Spacdr, Putative uncharacterized protein, Mus musculus

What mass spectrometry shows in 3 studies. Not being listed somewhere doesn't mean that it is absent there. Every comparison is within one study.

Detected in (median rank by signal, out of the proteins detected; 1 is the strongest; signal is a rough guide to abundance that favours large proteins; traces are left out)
somites	#3400 of 7500 (1 study)
posterior presomitic mesoderm	#3700 of 7400 (1 study)
anterior presomitic mesoderm	#3800 of 7500 (1 study)
brain	#4600 of 8300 (1 study)
cerebral cortex	#5600 of 8600 (1 study)